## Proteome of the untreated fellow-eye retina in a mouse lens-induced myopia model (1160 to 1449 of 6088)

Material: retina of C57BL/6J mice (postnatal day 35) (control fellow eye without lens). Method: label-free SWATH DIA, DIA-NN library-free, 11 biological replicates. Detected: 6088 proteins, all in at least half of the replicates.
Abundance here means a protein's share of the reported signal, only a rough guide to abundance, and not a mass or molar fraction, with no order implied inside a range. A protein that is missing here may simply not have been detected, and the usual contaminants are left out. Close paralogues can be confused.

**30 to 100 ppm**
AP2-associated protein kinase 1 (Aak1); ATP-dependent translocase ABCB1 (Abcb1a); 3-ketoacyl-CoA thiolase, mitochondrial (Acaa2); Isobutyryl-CoA dehydrogenase, mitochondrial (Acad8); Long-chain specific acyl-CoA dehydrogenase, mitochondrial (Acadl); Short/branched chain specific acyl-CoA dehydrogenase, mitochondrial (Acadsb); Acetyl-CoA acetyltransferase, cytosolic (Acat2); Fatty acid CoA ligase Acsl3 (Acsl3); Acetyl-coenzyme A synthetase, cytoplasmic (Acss2); Acylphosphatase-2 (Acyp2); Beta-adducin (Add2); Adenosine kinase (Adk).
2-aminoethanethiol dioxygenase (Ado); Putative adenosylhomocysteinase 3 (Ahcyl2); Apoptosis-inducing factor 1, mitochondrial (Aifm1); AH receptor-interacting protein (Aip); Delta-aminolevulinic acid dehydratase (Alad); Aldehyde dehydrogenase family 3 member A2 (Aldh3a2); Annexin A6 (Anxa6); Annexin A7 (Anxa7); AP-1 complex subunit gamma-1 (Ap1g1); AP-1 complex subunit mu-1 (Ap1m1); AP-3 complex subunit mu-2 (Ap3m2); Adipocyte plasma membrane-associated protein (Apmap).
DCC-interacting protein 13-alpha (Appl1); Coatomer subunit delta (Arcn1); Ankyrin repeat and SOCS box protein 6 (Asb6); Bifunctional purine biosynthesis protein ATIC (Atic); Sodium/potassium-transporting ATPase subunit alpha-2 (Atp1a2); Plasma membrane calcium-transporting ATPase 2 (Atp2b2); Plasma membrane calcium-transporting ATPase 4 (Atp2b4); Large proline-rich protein BAG6 (Bag6); B-cell CLL/lymphoma 7 protein family member C (Bcl7c); Bcl-2-associated transcription factor 1 (Bclaf1); Biliverdin reductase A (Blvra); eIF5-mimic protein 1 (Bzw2).
Voltage-dependent calcium channel subunit alpha-2/delta-2 (Cacna2d2); Calcyclin-binding protein (Cacybp); Calbindin (Calb1); Calcium/calmodulin-dependent protein kinase type 1D (Camk1d); Caprin-1 (Caprin1); F-actin-uncapping protein LRRC16A (Carmil1); CD9 antigen (Cd9); Cdc42 effector protein 4 (Cdc42ep4); Cyclin-dependent kinase 5 (Cdk5); Cilia- and flagella-associated protein 20 (Cfap20); CGG triplet repeat-binding protein 1 (Cggbp1); CDGSH iron-sulfur domain-containing protein 2 (Cisd2).
Methylosome subunit pICln (Clns1a); Catechol O-methyltransferase (Comt); Coatomer subunit beta (Copb1); Coatomer subunit gamma-2 (Copg2); COP9 signalosome complex subunit 8 (Cops8); Coronin-1B (Coro1b); Cytochrome c oxidase subunit 5A, mitochondrial (Cox5a); Cleavage and polyadenylation specificity factor subunit 6 (Cpsf6); Cleavage and polyadenylation specificity factor subunit 7 (Cpsf7); Carnitine O-palmitoyltransferase 2, mitochondrial (Cpt2); Cyclic AMP-responsive element-binding protein 1 (Creb1); Crk-like protein (Crkl).
Beta-crystallin A4 (Cryba4); Gamma-crystallin C (Crygc); C-terminal-binding protein 1 (Ctbp1); Catenin alpha-1 (Ctnna1); Beta-catenin-like protein 1 (Ctnnbl1); Cathepsin B (Ctsb); Src substrate cortactin (Cttn); NADH-cytochrome b5 reductase 1 (Cyb5r1); CYFIP-related Rac1 interactor B (Cyrib); Acyl-CoA-binding protein (Dbi); Drebrin (Dbn1); Nucleolar RNA helicase 2 (Ddx21).
ATP-dependent RNA helicase DDX42 (Ddx42); Probable ATP-dependent RNA helicase DDX46 (Ddx46); Deoxyguanosine kinase, mitochondrial (Dguok); GTP-binding protein Di-Ras2 (Diras2); Disks large homolog 1 (Dlg1); DnaJ homolog subfamily A member 1 (Dnaja1); DnaJ homolog subfamily C member 11 (Dnajc11); Dynamin-2 (Dnm2); DNA (cytosine-5)-methyltransferase 3A (Dnmt3a); Dolichol-phosphate mannosyltransferase subunit 1 (Dpm1); Dual specificity protein phosphatase 3 (Dusp3); Cytoplasmic dynein 1 intermediate chain 2 (Dync1i2).
Endothelial differentiation-related factor 1 (Edf1); EH domain-containing protein 3 (Ehd3); Eukaryotic translation initiation factor 1A, X-chromosomal (Eif1ax); Eukaryotic translation initiation factor 2 subunit 2 (Eif2s2); Eukaryotic translation initiation factor 3 subunit C (Eif3c); Eukaryotic translation initiation factor 3 subunit D (Eif3d); Eukaryotic translation initiation factor 4E (Eif4e); Eukaryotic translation initiation factor 6 (Eif6); Mitochondrial fission 1 protein (Fis1); Ketosamine-3-kinase (Fn3krp); Ras GTPase-activating protein-binding protein 1 (G3bp1); Glutamate decarboxylase 1 (Gad1).
N-acetylgalactosamine kinase (Galk2); 1,4-alpha-glucan-branching enzyme (Gbe1); GDP-D-glucose phosphorylase 1 (Gdpgp1); Growth hormone-inducible transmembrane protein (Ghitm); Golgi apparatus protein 1 (Glg1); Glutaredoxin-3 (Glrx3); Cytokine-like nuclear factor N-PAC (Glyr1); Glia maturation factor beta (Gmfb); G-protein coupled receptor 179 (Gpr179); Glutathione peroxidase 1 (Gpx1); Glutathione reductase, mitochondrial (Gsr); Glutathione S-transferase theta-1 (Gstt1).
Guanylate cyclase soluble subunit beta-1 (Gucy1b1); L-gulonolactone oxidase (Gulo); Histidine--tRNA ligase, cytoplasmic (Hars1); Histone deacetylase 1 (Hdac1); Beta-hexosaminidase subunit beta (Hexb); Hippocalcin-like protein 1 (Hpcal1); Peroxisomal multifunctional enzyme type 2 (Hsd17b4); Isoleucine--tRNA ligase, cytoplasmic (Iars1); Isoleucine--tRNA ligase, mitochondrial (Iars2); IgLON family member 5 (Iglon5); Immunoglobulin superfamily member 8 (Igsf8); Interphotoreceptor matrix proteoglycan 2 (Impg2).
Kelch repeat and BTB domain-containing protein 3 (Kbtbd3); Kinesin-like protein KIF21B (Kif21b); Kinesin-like protein KIF2A (Kif2a); Kinesin light chain 1 (Klc1); Importin subunit alpha-7 (Kpna6); GTPase KRas (Kras); Vesicular integral-membrane protein VIP36 (Lman2); Leucine-rich PPR motif-containing protein, mitochondrial (Lrpprc); Limbic system-associated membrane protein (Lsamp); U6 snRNA-associated Sm-like protein LSm2 (Lsm2); U6 snRNA-associated Sm-like protein LSm7 (Lsm7); Luc7-like protein 3 (Luc7l3).
Cell growth-regulating nucleolar protein (Lyar); Acyl-protein thioesterase 2 (Lypla2); MAP kinase-activating death domain protein (Madd); Amine oxidase [flavin-containing] A (Maoa); Microtubule-associated protein 1A (Map1a); Mitogen-activated protein kinase 3 (Mapk3); S-adenosylmethionine synthase isoform type-2 (Mat2a); Methionine adenosyltransferase 2 subunit beta (Mat2b); Monoglyceride lipase (Mgll); Mannose-6-phosphate isomerase (Mpi); MAGUK p55 subfamily member 4 (Mpp4); Mitochondrial inner membrane protein Mpv17 (Mpv17).
Mitochondrial amidoxime reducing component 2 (Mtarc2); ATP synthase F(0) complex subunit 8 (Mtatp8); NADH-ubiquinone oxidoreductase chain 1 (Mtnd1); Serine/threonine-protein kinase mTOR (Mtor); Myb-binding protein 1A (Mybbp1a); MYG1 exonuclease (Myg1); Myosin-9 (Myh9); Unconventional myosin-VI (Myo6); NAD kinase 2, mitochondrial (Nadk2); NEDD8-activating enzyme E1 regulatory subunit (Nae1); ATP-dependent (S)-NAD(P)H-hydrate dehydratase (Naxd); Nuclear cap-binding protein subunit 1 (Ncbp1).
Ubiquitin-like protein NEDD8 (Nedd8); Neurofilament medium polypeptide (Nefm); Nexilin (Nexn); Protein NipSnap homolog 1 (Nipsnap1); Nucleoside diphosphate kinase 3 (Nme3); BOS complex subunit NOMO1 (Nomo1); Nucleolar protein 58 (Nop58); Photoreceptor-specific nuclear receptor (Nr2e3); Nuclear respiratory factor 1 (Nrf1); 5'-nucleotidase (Nt5e); Nuclear pore complex protein Nup93 (Nup93); Nuclear RNA export factor 1 (Nxf1).
Optic atrophy 3 protein homolog (Opa3); Medium-wave-sensitive opsin 1 (Opn1mw); Phosphofurin acidic cluster sorting protein 1 (Pacs1); Protein-arginine deiminase type-2 (Padi2); Protein PALS1 (Pals1); Protein PALS2 (Pals2); Protein-L-isoaspartate(D-aspartate) O-methyltransferase (Pcmt1); Prenylcysteine oxidase 1 (Pcyox1); Programmed cell death 6-interacting protein (Pdcd6ip); 2',5'-phosphodiesterase 12 (Pde12); Protein disulfide-isomerase A4 (Pdia4); PEX5-related protein (Pex5l).
6-phosphofructo-2-kinase/fructose-2,6-bisphosphatase 2 (Pfkfb2); Phosphopentomutase (Pgm2); Phosphoglucomutase-like protein 5 (Pgm5); 14 kDa phosphohistidine phosphatase (Phpt1); Pleiotropic regulator 1 (Plrg1); Purine nucleoside phosphorylase (Pnp); Peptidyl-prolyl cis-trans isomerase H (Ppih); Protein phosphatase 1E (Ppm1e); Protein phosphatase 1H (Ppm1h); Serine/threonine-protein phosphatase 2A 56 kDa regulatory subunit epsilon isoform (Ppp2r5e); Serine/threonine-protein phosphatase 4 catalytic subunit (Ppp4c); Serine/threonine-protein phosphatase 6 regulatory subunit 3 (Ppp6r3).
Prolyl endopeptidase (Prep); cAMP-dependent protein kinase catalytic subunit alpha (Prkaca); cAMP-dependent protein kinase type II-beta regulatory subunit (Prkar2b); Protein kinase C epsilon type (Prkce); Protein arginine N-methyltransferase 5 (Prmt5); U4/U6 small nuclear ribonucleoprotein Prp31 (Prpf31); Proteasome subunit beta type-8 (Psmb8); 26S proteasome regulatory subunit 10B (Psmc6); 26S proteasome non-ATPase regulatory subunit 3 (Psmd3); 26S proteasome non-ATPase regulatory subunit 7 (Psmd7); 26S proteasome non-ATPase regulatory subunit 9 (Psmd9); Phosphatidylserine synthase 2 (Ptdss2).
Tyrosine-protein phosphatase non-receptor type 11 (Ptpn11); Ras-related protein Rab-21 (Rab21); Guanine nucleotide exchange factor MSS4 (Rabif); Retinol dehydrogenase 10 (Rdh10); Receptor expression-enhancing protein 5 (Reep5); Regulator of G-protein signaling 7 (Rgs7); Rho-related GTP-binding protein RhoB (Rhob); RING-box protein 2 (Rnf7); Large ribosomal subunit protein eL28 (Rpl28); Large ribosomal subunit protein eL32 (Rpl32); Large ribosomal subunit protein eL38 (Rpl38); Large ribosomal subunit protein P2 (Rplp2).
Ras-related protein R-Ras (Rras); RNA transcription, translation and transport factor protein (RTRAF); Protein SCAI (Scai); Secretory carrier-associated membrane protein 1 (Scamp1); Epimerase family protein SDR39U1 (Sdr39u1); SEC14-like protein 2 (Sec14l2); Protein transport protein Sec23A (Sec23a); Protein transport protein Sec31A (Sec31a); Protein transport protein Sec61 subunit alpha isoform 1 (Sec61a1); Selenide, water dikinase 2 (Sephs2); Neuronal-specific septin-3 (Septin3); Septin-4 (Septin4).
Small glutamine-rich tetratricopeptide repeat-containing protein alpha (Sgta); Tyrosine-protein phosphatase non-receptor type substrate 1 (Sirpa); NAD-dependent protein deacetylase sirtuin-2 (Sirt2); Superkiller complex protein 8 (Skic8); Urea transporter 1 (Slc14a1); Mitochondrial carnitine/acylcarnitine carrier protein (Slc25a20); Long-chain fatty acid transport protein 4 (Slc27a4); Large neutral amino acids transporter small subunit 1 (Slc7a5); Sodium/calcium exchanger 1 (Slc8a1); SWI/SNF-related matrix-associated actin-dependent regulator of chromatin subfamily A member 5 (Smarca5); Structural maintenance of chromosomes protein 3 (Smc3); Gamma-synuclein (Sncg).
Staphylococcal nuclease domain-containing protein 1 (Snd1); U5 small nuclear ribonucleoprotein 40 kDa protein (Snrnp40); U1 small nuclear ribonucleoprotein C (Snrpc); SNW domain-containing protein 1 (Snw1); Sorting nexin-3 (Snx3); Serine/arginine repetitive matrix protein 2 (Srrm2); Serine/arginine-rich splicing factor 5 (Srsf5); Serine/arginine-rich splicing factor 6 (Srsf6); Translocon-associated protein subunit delta (Ssr4); FACT complex subunit SSRP1 (Ssrp1); Transcription elongation factor SPT5 (Supt5h); Synapsin-2 (Syn2).
TBC1 domain family member 8B (Tbc1d8b); Tubulin-specific chaperone C (Tbcc); Very-long-chain enoyl-CoA reductase (Tecr); TIP41-like protein (Tiprl); Talin-2 (Tln2); Transmembrane emp24 domain-containing protein 4 (Tmed4); Voltage-gated monoatomic cation channel TMEM109 (Tmem109); Transmembrane protein 11, mitochondrial (Tmem11); Protein kish-A (Tmem167a); Transmembrane protein 201 (Tmem201); Cell cycle control protein 50A (Tmem30a); Tropomodulin-2 (Tmod2).
Mitochondrial import receptor subunit TOM40 homolog (Tomm40); Tumor protein D54 (Tpd52l2); Transformer-2 protein homolog alpha (Tra2a); Trafficking protein particle complex subunit 4 (Trappc4); Trafficking protein particle complex subunit 6B (Trappc6b); CCA tRNA nucleotidyltransferase 1, mitochondrial (Trnt1); Tumor susceptibility gene 101 protein (Tsg101); Tubulin--tyrosine ligase-like protein 12 (Ttll12); Transthyretin (Ttr); Dolichyl-diphosphooligosaccharide--protein glycosyltransferase subunit TUSC3 (Tusc3); Uveal autoantigen with coiled-coil domains and ankyrin repeats (Uaca); Nucleolar transcription factor 1 (Ubtf).
Ubiquitin recognition factor in ER-associated degradation protein 1 (Ufd1); Regulator of nonsense transcripts 1 (Upf1); Ubiquitin carboxyl-terminal hydrolase 14 (Usp14); Ubiquitin carboxyl-terminal hydrolase 7 (Usp7); Synaptic vesicle membrane protein VAT-1 homolog (Vat1); Vacuolar protein-sorting-associated protein 25 (Vps25); Serine/threonine-protein kinase VRK1 (Vrk1); Vacuolar protein sorting-associated protein VTA1 homolog (Vta1); WD repeat-containing protein 7 (Wdr7); Methylosome protein WDR77 (Wdr77); Protein YIPF5 (Yipf5); Synaptobrevin homolog YKT6 (Ykt6).
Zinc finger protein 385A (Znf385a); Zinc finger protein 512 (Znf512).